Title: VIPP1-TurboID proximity labeling on isolated membranes from H2O2-stressed Chlamydomonas reinhardtii, compared with mCherry-TurboID

VIPP1 is a chloroplast protein that shapes thylakoid membranes and responds to membrane stress. Chlamydomonas UVM4 cells expressing VIPP1-TurboID or a chloroplast-targeted mCherry-TurboID control were exposed to 2 mM H2O2 for 4 h. Their membranes were then isolated and labeled in vitro with 500 µM biotin and ATP. Biotinylated proteins were captured on streptavidin.

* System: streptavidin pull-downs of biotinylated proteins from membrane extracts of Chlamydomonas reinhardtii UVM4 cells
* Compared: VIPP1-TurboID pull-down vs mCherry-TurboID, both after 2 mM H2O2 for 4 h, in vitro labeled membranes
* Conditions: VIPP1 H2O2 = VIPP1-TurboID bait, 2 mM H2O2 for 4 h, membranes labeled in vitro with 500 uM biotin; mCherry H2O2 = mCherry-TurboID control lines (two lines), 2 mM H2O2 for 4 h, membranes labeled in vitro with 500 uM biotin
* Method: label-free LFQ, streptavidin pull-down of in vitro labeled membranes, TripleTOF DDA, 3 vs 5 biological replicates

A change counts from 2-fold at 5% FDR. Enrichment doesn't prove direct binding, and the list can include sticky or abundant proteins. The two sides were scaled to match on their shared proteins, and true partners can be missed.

Of 77 proteins tested, 8 were enriched.

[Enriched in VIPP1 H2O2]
VIP1: 1600-fold, 3/3 agree; Rhodanese domain-containing protein (CHLRE_05g247450v5): 4.3-fold, 3/3 agree; NAD(P)-binding domain-containing protein (CHLRE_06g269050v5): 3-fold, 3/3 agree; Lipoxygenase (CHLRE_12g512300v5): 2.9-fold, 3/3 agree; Plastid lipid-associated protein/fibrillin conserved domain-containing protein (CHLRE_07g325736v5): 2.7-fold, 3/3 agree.

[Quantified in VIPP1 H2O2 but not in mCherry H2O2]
Uncharacterized protein (CHLRE_07g333150v5): 3/3 replicates; Uncharacterized protein (CHLRE_11g468050v5): 3/3 replicates; Iron-sulfur cluster biosynthesis family (CHLRE_07g338350v5): 3/3 replicates.

Besides the VIPP1 bait, the protein encoded by CHLRE_11g468050 (VIPP2) was detected in the VIPP1 samples but not in the mCherry controls, consistent with the two paralogs sitting close together. Other enriched proteins include a rhodanese-domain protein, a lipoxygenase and a fibrillin-domain plastid lipid-associated protein, which fit a membrane or plastoglobule setting.